Pseudomonas aeruginosa rlmD, 23S rRNA (uracil(1939)-C(5))-methyltransferase RlmD [Q9I525]

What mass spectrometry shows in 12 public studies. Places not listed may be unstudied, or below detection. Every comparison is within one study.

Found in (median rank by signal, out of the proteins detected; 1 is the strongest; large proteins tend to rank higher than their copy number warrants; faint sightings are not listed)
cultured cells (Pseudomonas aeruginosa with Pseudomonas phage phiKZ) [#1200 of 3000 (2 studies, 1100 to 1400)]
cultured cells [#1800 of 3300 (9 studies, middle half 1300 to 2000)]
cultured cells (Pseudomonas aeruginosa with Pseudomonas phage WCHPA-P1) [#2100 of 3400 (1 study)]

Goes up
nutrient-replete growth vs 48 h nitrogen starvation, in Pseudomonas aeruginosa UCBPP-PA14 cells in MOPS minimal medium: 1.9× (n=4)
3 h vs 1 h of growth, in Pseudomonas aeruginosa PA14 liquid cultures: 1.5× (n=4)